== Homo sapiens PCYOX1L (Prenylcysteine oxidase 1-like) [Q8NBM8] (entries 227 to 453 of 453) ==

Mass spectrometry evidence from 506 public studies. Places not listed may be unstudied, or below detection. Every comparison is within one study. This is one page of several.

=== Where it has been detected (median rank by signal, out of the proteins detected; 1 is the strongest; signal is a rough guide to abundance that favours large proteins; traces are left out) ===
143B cells | rank 3100 of 4500 (1 study)
blastocyst | rank 3500 of 5800 (1 study)
high-grade glioma | rank 3100 of 4600 (1 study)
lentoid bodies | rank 4300 of 8700 (1 study)
AMO-1 cells | rank 3300 of 5300 (1 study)
PANC-1 cells | rank 4200 of 8400 (1 study)
OPM-2 cells | rank 4100 of 8100 (1 study)
granulosa cells | rank 3500 of 5700 (1 study)
colon cancer cells | rank 3600 of 6100 (1 study)
hESC-derived organoids | rank 3900 of 7200 (1 study)
astrocytes | rank 3200 of 4800 (2 studies, 2600 to 3800)
cancer cell lines | rank 4000 of 7300 (1 study)
H1299 cells | rank 4000 of 7300 (3 studies, 2800 to 4700)
sperm | rank 3800 of 6800 (2 studies, 3200 to 4500)
LP-1 cells | rank 4200 of 8100 (1 study)
liver endothelial cells | rank 4300 of 8400 (1 study)
Huh7 cells (Homo sapiens with SARS coronavirus) | rank 3800 of 6500 (1 study)
head and neck squamous cell carcinoma tumor | rank 4500 of 9200 (1 study)
LPS141 cells | rank 3800 of 6600 (1 study)
HMC3 cells | rank 4200 of 8100 (2 studies, 2900 to 5600)
breast tumor | rank 3500 of 5400 (2 studies, 2800 to 4200)
PEO1 cells | rank 3800 of 6300 (1 study)
EA.hy926 cells | rank 4200 of 7900 (2 studies, 3700 to 4700)
embryoid bodies | rank 4700 of 9500 (1 study)
HCT116 cells | rank 4100 of 7200 (9 studies, middle half 3500 to 4800)
neurons | rank 3700 of 5800 (1 study)
SK-MEL-28 cells | rank 5000 of 11000 (1 study)
MCF10A cells | rank 4200 of 7300 (4 studies, 2000 to 4400)
MDA-MB-231 cells | rank 3600 of 5300 (8 studies, middle half 2400 to 4800)
Kasumi-1 cells | rank 3800 of 5900 (1 study)
Caco-2 cells | rank 4100 of 7100 (2 studies, 3300 to 5000)
skin fibroblasts | rank 4300 of 7300 (2 studies, 2500 to 6000)
double-positive cells | rank 3800 of 5800 (1 study)
Huh7 cells | rank 4200 of 7300 (4 studies, 4100 to 7600)
embryonic stem cells | rank 4500 of 8100 (4 studies, 3300 to 4900)
SK-MEL-147 cells | rank 4500 of 8000 (1 study)
astrocytes (Homo sapiens with Human immunodeficiency virus 1 with Severe acute respiratory syndrome coronavirus 2) | rank 3800 of 5600 (1 study)
retinal pigment epithelium | rank 4300 of 7100 (1 study)
SW480 cells | rank 4600 of 8200 (4 studies, 4500 to 5100)
brain microvascular endothelial cells | rank 4100 of 6500 (2 studies, 3300 to 5000)
OV81.2 cells | rank 4400 of 7200 (1 study)
KM12SM cells | rank 4200 of 6700 (1 study)
telencephalic organoids | rank 4000 of 5900 (1 study)
endothelial colony forming cells | rank 4700 of 8300 (1 study)
tumor pericytes | rank 3900 of 5600 (1 study)
induced hepatocytes | rank 4000 of 5900 (1 study)
CD34+ hematopoietic stem/progenitor cells | rank 4300 of 7000 (1 study)
HFFF2 cells (Homo sapiens with Human betaherpesvirus 5) | rank 4300 of 6800 (1 study)
Flp-In T-REx 293 cells | rank 4700 of 8300 (1 study)
A375 cells | rank 4700 of 8100 (3 studies, 3300 to 5200)
MDA-MB-468 cells | rank 4900 of 8800 (2 studies, 4500 to 5400)
kidney endothelial cells | rank 4900 of 8500 (1 study)
synovial membrane | rank 4400 of 7000 (1 study)
colon organoids | rank 4600 of 7500 (1 study)
SK-MEL-2 cells | rank 4300 of 6600 (1 study)
SKM-1 cells | rank 4100 of 6000 (1 study)
brain endothelial cells | rank 4900 of 8500 (1 study)
PSN1 cells | rank 5100 of 8900 (1 study)
lung endothelial cells | rank 5000 of 8500 (1 study)
SW620 cells | rank 4600 of 7200 (2 studies, 4400 to 4700)
jejunal mucosa | rank 4300 of 6400 (1 study)
foreskin fibroblasts | rank 5200 of 9000 (1 study)
HFFF-TERT fibroblasts (Homo sapiens with Human betaherpesvirus 5) | rank 4300 of 6200 (1 study)
transplanted colon organoids | rank 4500 of 6700 (1 study)
A549 cells | rank 5000 of 8100 (5 studies, 4300 to 5500)
metastatic pancreatic ductal adenocarcinoma tumor | rank 4600 of 7000 (1 study)
colorectal tumor | rank 5500 of 10000 (1 study)
kidney tubular epithelial cells | rank 5400 of 9200 (1 study)
HT-29 cells | rank 5200 of 8600 (2 studies, 4400 to 6000)
lung | rank 5300 of 8800 (3 studies, 1700 to 6600)
BT-549 cells | rank 4900 of 7500 (1 study)
MFM223 and MDA-MB-231 cells | rank 4800 of 6900 (1 study)
Caco-2 cells (Homo sapiens with Severe acute respiratory syndrome coronavirus 2) | rank 5000 of 7400 (1 study)
NALM-6 cells | rank 5300 of 8100 (1 study)
1321N1 cells | rank 6500 of 11000 (1 study)
trophectoderm-like cells | rank 5900 of 8600 (1 study)

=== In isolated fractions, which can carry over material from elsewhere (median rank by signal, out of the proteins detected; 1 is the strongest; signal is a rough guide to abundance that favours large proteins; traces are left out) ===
neuroblastoma xenograft, plasma membrane | rank 370 of 4300 (1 study)
P493-6 cells, membranes | rank 390 of 2700 (1 study)
SK-N-BE(2)-C cells, plasma membrane | rank 570 of 4900 (1 study)
NB-EBC1 cells, plasma membrane | rank 600 of 5000 (1 study)
THP-1 macrophages, lipid droplets | rank 340 of 1600 (1 study)
RPMI 8226 cells, cell surface | rank 510 of 2900 (2 studies, 350 to 670)
retina, RIPA buffer extract | rank 840 of 4600 (1 study)
MM.1S cells, cell surface | rank 830 of 2900 (1 study)
retinal pigment epithelium, mitochondria-enriched fraction | rank 1100 of 4100 (1 study)
angular gyrus, Sarkosyl-soluble fraction | rank 1100 of 4000 (1 study)
NLF cells, plasma membrane | rank 1100 of 4300 (1 study)
IMR-5 cells, plasma membrane | rank 1200 of 4500 (1 study)
brain white matter, myelin | rank 1300 of 4600 (1 study)
HCT116 cells, nucleus | rank 1300 of 4700 (1 study)
SK-N-AS cells, plasma membrane | rank 1300 of 4400 (1 study)
HEK293 cells, mitochondria | rank 1700 of 7000 (2 studies, 1400 to 2000)
angular gyrus, sarkosyl-insoluble fraction | rank 1800 of 7500 (1 study)
glioblastoma cells, mitochondria-associated membranes | rank 1900 of 7500 (1 study)
HEK293F cells, cytoplasm | rank 1700 of 5700 (1 study)

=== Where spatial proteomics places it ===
endoplasmic reticulum (UniProt gives secreted) | Flp-In 293 cells, MRC-5 cells, HEK293 cells, THP-1 cells

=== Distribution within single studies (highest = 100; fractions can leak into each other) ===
MCF7 cells 100, HCC1187 cells 77, HCC70 cells 70, LCC2 cells 64, down to HCC1954 cells 37
MDA-MB-157 cells 100, T47D cells 82, MCF7 cells 80, SUM149PT cells 66, down to CAL-51 cells 29
SUM185PE cells 100, HCC2157 cells 81, HCC1599 cells 78, HCC1937 cells 58, down to MDA-MB-453 cells 51
SH-4 cells 100, SK-MEL-3 cells 60, SK-MEL-1 cells 56, RPMI-7951 cells 51, down to G-361 cells 35
Kasumi-10 cells 100, COG-LL-394h cells 88, NALM-16 cells 84, TALL-104 cells 82, down to PEER cells 24
COR-L24 cells 100, TT cells 54, SU.86.86 cells 45, KYSE-270 cells 43
stromal vascular fraction 100, white adipose tissue 41, adipocytes 24
MCF7 cells 100, SK-MEL-2 cells 75, LPS141 cells 63, Jurkat cells 56, down to BLM cells 6
GAMG cells 100, LNCaP cells 71, MCF7 cells 65, Jurkat cells 27, down to A549 cells 3
GIN28 cells 100, GIN8 cells 76, astrocytes 71, GIN31 cells 35
fractions of HEK293T cells: REEP5-positive ER membrane vesicles 100, microsomes 8, whole 3
fractions of HEK293T cells: SEC61b-positive ER membrane vesicles 100, microsomes 28, whole 12
fractions of MDA-MB-231 cells: motile vesicles 100, large extracellular vesicles 32, blebbisomes 26, small extracellular vesicles 11

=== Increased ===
22Rv1 prostate cancer cells vs benign RWPE-1 cells, both in MEM, in human 22Rv1 prostate cancer cells vs human RWPE-1 benign prostate epithelial cells: 1.6x (n=3)
gefitinib (48 h) vs untreated, both with BCL6 siRNA, in human A431 epidermoid carcinoma cells: 1.4x (n=3)
dexamethasone (1 µM, 48 h) vs untreated, in human A549 lung adenocarcinoma cells: 1.5x (n=4)
doxycycline-induced EWSR1-FLI1 knockdown vs untreated, in human A673 Ewing sarcoma cells with doxycycline-inducible EWSR1-FLI1 shRNA: 2.3x (n=3)
adrenocortical tumour vs normal adrenal tissue, in adrenal gland tissue from children: 1.6x (n=32)
osteogenic induction for 14 days vs growth medium (day 0), mock control cells, in human ASC/TERT1 adipose-derived mesenchymal stem cells carrying an empty vector: 4.3x (n=3)
osteogenic induction for 14 days vs growth medium (day 0), control shRNA cells, in human ASC/TERT1 adipose-derived mesenchymal stem cells carrying a control shRNA vector: 6.3x (n=3)
COVID-19 patients vs healthy controls, in high-abundance-protein-depleted serum from adult humans: 1.5x (n=7)
adipogenic differentiation (14 days) vs undifferentiated, in human bone marrow-derived mesenchymal stromal cells expanded in culture: 2.3x (n=5)
development group (neonates and infants) vs children and adults, in brain microvessels isolated from post-mortem human cortex: 2.4x (n=10)
colon tumour vs non-tumour mucosa, in extracellular vesicles isolated from the interstitium of human colon tissue: 1.7x (n=10)
cortical organoids (IDMA medium) vs undifferentiated iPSCs, in 10-week cortical organoids differentiated from human induced pluripotent stem cells vs human induced pluripotent stem cells (UCLiOO017-A-1 line): 4.6x (n=3)
cortical organoids (BrainPhys medium) vs undifferentiated iPSCs, in 10-week cortical organoids differentiated from human induced pluripotent stem cells vs human induced pluripotent stem cells (UCLiOO017-A-1 line): 7.3x (n=3)
120 days of differentiation vs undifferentiated stem cells, in human neocortex-derived neuroepithelial stem cell cultures: 1.6x (n=2)
orthochromatic stage vs polychromatophilic stage, in FACS-sorted erythroid cells from in vitro differentiation of human CD34+ hematopoietic stem and progenitor cells: 1.9x (n=4)
doxycycline-induced EWSR1-FLI1 knockdown vs untreated, in human EW-7 Ewing sarcoma cells with doxycycline-inducible EWSR1-FLI1 shRNA: 1.6x (n=3)
ATP5F1B knockout vs wild type, in human HEK293 cells: 1.6x (n=3)
chronic heat stress 39 °C for 4 days vs 37 °C, wild type, in human HEK293T cells: 2.1x (n=3)
chronic heat stress 39 °C for 4 days vs 37 °C, Hsp90α knockout, in human HEK293T cells: 2.1x (n=3)
chronic heat stress 39 °C for 4 days vs 37 °C, Hsp90β knockout, in human HEK293T cells: 2x (n=3)
MLN4924 vs DMSO in cysteine-free medium, in human HEK293T cells: 3.6x (n=4)
venetoclax-azacitidine resistant subline vs parental, in human HL-60 acute myeloid leukemia cells: 4.2x (n=4)
RSL3 vs vehicle (DMSO), in human HT-1080 fibrosarcoma cells: 1.3x (n=3)
ionizing radiation-induced senescence vs proliferating cells, in human hTERT RPE-1 retinal pigment epithelial cells: 2.1x (n=4)
PHLDA1 silencing vs control shRNA, in human IMR-32 neuroblastoma cells stably transduced with shRNA lentivirus: 1.7x (n=5)
day 1 vs day 0 of neuronal differentiation, in H9 human embryonic stem cells differentiating into induced neurons by NGN2 induction: 1.5x (n=2)
day 2 vs day 0 of neuronal differentiation, in H9 human embryonic stem cells differentiating into induced neurons by NGN2 induction: 2.1x (n=2)
day 4 vs day 0 of neuronal differentiation, in H9 human embryonic stem cells differentiating into induced neurons by NGN2 induction: 2.4x (n=2)
day 6 vs day 0 of neuronal differentiation, in H9 human embryonic stem cells differentiating into induced neurons by NGN2 induction: 3.4x (n=2); this study has 3 more such comparisons
9 days of differentiation vs undifferentiated iPSCs, in human iPSC-derived NGN2-induced glial-free excitatory neurons (igNeurons) differentiated from iPSCs: 4.9x (n=3)
day 40 neurons vs undifferentiated iPSCs, in human iPSC-derived NGN2-induced glial-free excitatory neurons (igNeurons) differentiated from iPSCs: 8.5x (n=3)
ATG12 knockout vs wild type, in human H9 embryonic stem cell-derived induced neurons at day 20 of differentiation: 1.4x (n=4)
day 7 of neuronal induction vs undifferentiated iPSCs, in human iPSC-derived cells carrying doxycycline-inducible NGN2, cultured feeder-free: 7.1x (n=3)
day 14 of neuronal induction vs undifferentiated iPSCs, in human iPSC-derived cells carrying doxycycline-inducible NGN2, cultured feeder-free: 7.3x (n=3)
iPSC 201B7 vs parental dermal fibroblasts, in human induced pluripotent stem cells 201B7 vs human dermal fibroblasts HDF1388 in culture: 1.6x (n=3)
day 60 vs day 5 of maturation, cTnC D65A mutant, in human iPSC-derived cardiomyocytes: 4.1x (n=3)
passage 0 vs day 17 of differentiation, in human induced pluripotent stem cells differentiated into keratinocytes in culture: 1.6x (n=5)
day 3 of neuronal differentiation vs undifferentiated iPSCs, in human KOLF2.1J iPSCs differentiated into neurons in culture: 2.9x (n=5)
day 7 of neuronal differentiation vs undifferentiated iPSCs, in human KOLF2.1J iPSCs differentiated into neurons in culture: 7.5x (n=5)
day 10 of neuronal differentiation vs undifferentiated iPSCs, in human KOLF2.1J iPSCs differentiated into neurons in culture: 5x (n=5)
day 14 of neuronal differentiation vs undifferentiated iPSCs, in human KOLF2.1J iPSCs differentiated into neurons in culture: 5.6x (n=5); this study has 2 more such comparisons
PMA vs untreated, in SNORD127-inactivated cells, in human K562 cells with SNORD127 gene inactivated: 1.5x (n=3)
differentiation day 3 (72 h) vs proliferating myoblasts (day -1), in immortalized human KM155C25 skeletal muscle satellite cells: 1.4x (n=3)
differentiation day 4 (96 h) vs proliferating myoblasts (day -1), in immortalized human KM155C25 skeletal muscle satellite cells: 1.7x (n=3)
LNCaP prostate cancer cells vs benign RWPE-1 cells, both in MEM, in human LNCaP prostate cancer cells vs human RWPE-1 benign prostate epithelial cells: 1.8x (n=3)
compound T (48 h) vs DMSO, in human LNCaP cells: 1.6x (n=3)
day 15 of differentiation vs day 0, wild type, in human LUHMES cells differentiated towards neurons in culture: 6.5x (n=3)
palbociclib (7 days) vs DMSO, in serum-containing medium, in human MDA-MB-231 breast cancer cells: 1.5x (n=2)
palbociclib (7 days) vs DMSO, serum-free medium for the last 24 h, in human MDA-MB-231 breast cancer cells: 1.6x (n=3)
E14 (1 µM, 18 h) vs DMSO, in human MM.1S multiple myeloma cells: 1.6x (n=4)
RMC-7977 (168 h) vs DMSO, in human PANC-1 pancreatic cancer cells: 1.7x (n=3)
doxycycline-induced EWSR1-FLI1 knockdown vs untreated, in human POE Ewing sarcoma cells with doxycycline-inducible EWSR1-FLI1 shRNA: 2x (n=3)
doxycycline-induced EWSR1-FLI1 knockdown vs untreated, in human RD-ES Ewing sarcoma cells with doxycycline-inducible EWSR1-FLI1 shRNA: 2.3x (n=3)
day 8 vs day 0 of neuronal induction, 2D culture, in human ReNcell neural stem cells differentiated into neurons: 1.6x (n=2)
day 18 vs day 0 of neuronal induction, 2D culture, in human ReNcell neural stem cells differentiated into neurons: 1.6x (n=2)
day 18 vs day 0 of neuronal induction, 3D culture, in human ReNcell neural stem cells differentiated into neurons: 1.4x (n=2)
doxycycline-induced EWSR1-FLI1 knockdown vs untreated, in human RH-1 Ewing sarcoma cells with doxycycline-inducible EWSR1-FLI1 shRNA: 1.6x (n=3)
10 µM TBBPA vs DMSO (8 days), in in vitro differentiated human SGBS adipocytes: 1.9x (n=4)
retinoic acid (7 days) vs vehicle, in human SH-SY5Y neuroblastoma cells: 1.5x (n=3)
differentiated vs undifferentiated, wild type, in human SH-SY5Y neuroblastoma cells: 1.7x (n=3)
retinoic acid in 10% FBS for 6 days vs undifferentiated, in human SH-SY5Y neuroblastoma cells: 1.9x (n=3)
retinoic acid then retinoic acid plus TPA in 10% FBS for 6 days vs undifferentiated, in human SH-SY5Y neuroblastoma cells: 1.7x (n=3)
retinoic acid in 3% FBS for 6 days vs undifferentiated, in human SH-SY5Y neuroblastoma cells: 2.3x (n=3)
retinoic acid then retinoic acid plus TPA in 3% FBS for 6 days vs undifferentiated, in human SH-SY5Y neuroblastoma cells: 2.1x (n=3)
CDS2 knockout vs control sgRNA, in human SK-MEL-2 melanoma cells: 1.8x (n=4)
hypoxia vs normoxia, both at pH 6.4, in human SW1222 colorectal cancer cells: 1.7x (n=3)
Sertoli cell only syndrome vs obstructive azoospermia with normal spermatogenesis, in formalin-fixed paraffin-embedded testis biopsies from men with azoospermia: 84x (n=9)
Semliki Forest virus infection vs mock, in human THP-1 cells: 1.7x (n=4)
MVA infection (4 h) vs mock-infected (4 h), in PMA-differentiated human THP-1 macrophages: 1.3x (n=2)
MVA infection (12 h) vs mock-infected (12 h), in PMA-differentiated human THP-1 macrophages: 1.7x (n=2)
MVA infection with cytosine arabinoside (12 h) vs mock-infected (12 h), in PMA-differentiated human THP-1 macrophages: 1.5x (n=2)
PMA-differentiated M0 macrophages vs undifferentiated THP-1 monocytes, in PMA-differentiated human THP-1 macrophages vs human THP-1 cells: 2.3x (n=3)
2% DMSO vs N2B27 medium without DMSO, in human naive pluripotent stem cells differentiated in 2D culture toward trophectoderm: 2.8x
DON vs untreated, in human U937 promonocytic cells: 1.3x (n=3)
DON plus prostratin vs untreated, in human U937 promonocytic cells: 1.4x (n=3)
TA shRNA knockdown vs no knockdown, both with doxycycline for 9 days, in human WaGa Merkel cell carcinoma cells: 1.9x (n=3)
etoposide-resistant WERI-ETOR vs parental WERI-RB1, in human WERI-RB1 retinoblastoma cells: 1.9x (n=5)

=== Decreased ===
MLN4924 (2 µM, 24 h) vs DMSO, in human HEK293T cells: 1.7x (n=3)
day 17 of differentiation vs day 0 iPSCs, in human Ff-I01 iPSCs differentiated into hepatocyte-like cells in 2D culture: 2.1x (n=2)
day 21 of differentiation vs day 0 iPSCs, in human Ff-I01 iPSCs differentiated into hepatocyte-like cells in 2D culture: 2.1x (n=3)
apical-out suspension culture vs Matrigel culture, both in differentiation medium for 6 days, in human jejunal enteroids derived from adult stem cells: 2.1x (n=4)
CTL019 CAR-T cells (3 days) vs no CAR-T cells, non-targeting control, in human JeKo-1 mantle cell lymphoma cells with CRISPR activation: 1.6x (n=3)
hepatocellular carcinoma vs intrahepatic cholangiocarcinoma on normal liver, in fresh-frozen tumour tissue from patients with liver or bile duct cancers: 4.7x (n=6)
CL1-5 cell line vs CL1-0 cell line, in membrane proteins from human lung adenocarcinoma cell lines: 2x (n=3)
TGF-β1 (10 days) vs untreated, in human MCF10A cells: 1.5x (n=2)
co-culture with neural progenitor cells vs spheroids alone, in human MCF-7 breast cancer cells FACS-sorted from 3D spheroids: 1.3x (n=4)
TA shRNA knockdown vs wild type (10 days), in human MKL-1 Merkel cell carcinoma cells: 1.8x (n=3)
IGF1 supplementation vs none, day 3 of differentiation, in primary human myotubes differentiated in culture from skeletal muscle myoblasts in serum-free medium: 1.7x (n=4)
IGF1 supplementation vs none, day 5 of differentiation, in primary human myotubes differentiated in culture from skeletal muscle myoblasts in serum-free medium: 2.4x (n=4)
IGF1 supplementation vs none, day 7 of differentiation, in primary human myotubes differentiated in culture from skeletal muscle myoblasts in serum-free medium: 2.6x (n=4)
IGF1 supplementation vs none, day 9 of differentiation, in primary human myotubes differentiated in culture from skeletal muscle myoblasts in serum-free medium: 2.3x (n=4); this study has 2 more such comparisons
32 °C vs 37 °C in non-silencing control cells, in human U-2 OS osteosarcoma cells: 1.6x (n=4)
TBXT-inhibiting DARPin D4 vs control DARPin E3_5, both with non-targeting sgRNA, in human UM-Chor1 chordoma cells expressing Cas9: 1.5x (n=3)
TBXT-inhibiting DARPin D4 vs control DARPin E3_5, both with IGFBP3 knockout, in human UM-Chor1 chordoma cells expressing Cas9: 1.5x (n=3)
reconditioning with whole blood vs decellularized, in tissue-engineered human veins: 1.3x (n=15)

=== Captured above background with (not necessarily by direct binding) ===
ubiquitin pull-down vs empty beads, in Strep-Tactin pull-downs from human HEK293T cell lysate: quantified only in ubiquitin (n=3)
EMC1-myc (Bpa variants) pull-down vs empty vector control, in anti-myc pull-downs from human HEK293T cells: 4.9x (n=4)
1 µM XO44 probe vs no probe (DMSO only), in XO44 probe pull-downs from human MV4-11 cells: quantified only in Probe only (n=2)
probe 1 vs Navtemadlin alone without probe, in streptavidin-enriched proteins from human SJSA-1 cells photo-crosslinked with clickable probes: quantified only in Probe 1 (n=4)
probe 2 vs Navtemadlin alone without probe, in streptavidin-enriched proteins from human SJSA-1 cells photo-crosslinked with clickable probes: quantified only in Probe 2 (n=4)
OB-b3 probe (1 µM) vs null probe (20 µM), in biotin-azide Neutravidin pull-downs of photo-crosslinked probe-labelled proteins from human SJSA-1 cells: 12x (n=4)
OP-1 probe (10 µM) vs null probe (20 µM), in biotin-azide Neutravidin pull-downs of photo-crosslinked probe-labelled proteins from human SJSA-1 cells: 8.2x (n=4)
PP-2 probe (5 µM) vs null probe (20 µM), in biotin-azide Neutravidin pull-downs of photo-crosslinked probe-labelled proteins from human SJSA-1 cells: 13x (n=4)
OB-b3 probe vs parent compound OB-b alone, in streptavidin-type (NeutrAvidin) enrichment of probe-labelled proteins from human SJSA-1 cells: quantified only in probe (n=4)
probe PP-2 vs parent compound without probe, in biotin-neutravidin enrichments of photo-crosslinked, clicked proteins from human SJSA-1 osteosarcoma cells: quantified only in probe (n=4)

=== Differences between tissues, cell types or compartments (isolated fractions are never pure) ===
late vs early endosomes, infected without amphotericin B, in Homo sapiens A549 cells: 1.9x higher (n=3)
primary adipocytes vs stromal vascular fraction, in Homo sapiens: 4.3x lower (n=7)
density fraction 4 (endo-lysosomal-enriched EVs) vs fraction 1 (plasma membrane-enriched EVs), in extracellular vesicles isolated by density gradient from postmortem brain tissue of individuals with Alzheimer's disease: 2x higher (n=8)
density fraction 7 (mitochondria-enriched EVs) vs fraction 4 (endo-lysosomal-enriched EVs), in extracellular vesicles isolated by density gradient from postmortem brain tissue of individuals with Alzheimer's disease: 1.7x higher (n=8)
membrane/organelle fraction vs cytosol, resting cells, in Homo sapiens CD4+ T cells: 4.3x higher (n=3)
cultured fibroblasts vs cultured keratinocytes, in Homo sapiens: 2x lower (n=5)
nuclear fraction vs cytoplasmic fraction, in Homo sapiens HEK293F cells: 3.9x lower (n=4)
hepatic stellate cells vs hepatocytes, in Homo sapiens: quantified only in Stellate cells (n=3)
MoVes vs small EVs, in extracellular vesicles from human MDA-MB-231 breast cancer cells: 9.4x higher (n=3)
nucleus vs whole cell input, in human neural stem cells: 1.8x lower (n=4)
nucleus vs cytosol, in human neural stem cells: 1.8x lower (n=4)
islets vs exocrine tissue, non-pregnant, in Homo sapiens: 2.5x higher (n=6)
whole adipose tissue vs stromal vascular fraction, in Homo sapiens: 2.3x lower (n=7)